## APX8 (Probable L-ascorbate peroxidase 8, chloroplastic) in Oryza sativa

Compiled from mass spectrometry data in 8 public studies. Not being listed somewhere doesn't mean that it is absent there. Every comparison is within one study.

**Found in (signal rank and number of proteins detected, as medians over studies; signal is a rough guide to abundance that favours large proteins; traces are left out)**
* leaf (Oryza sativa with Schizotetranychus oryzae) [#200 of 510 (1 study)]
* leaf [#430 of 2200 (6 studies, 78 to 3600)]
* seedling [#740 of 4200 (1 study)]
* leaf (Oryza sativa with Magnaporthe oryzae) [#620 of 1600 (1 study)]
* shoot (Oryza sativa with Rhizoctonia solani) [#1400 of 4300 (1 study)]
* shoot [#1600 of 4300 (1 study)]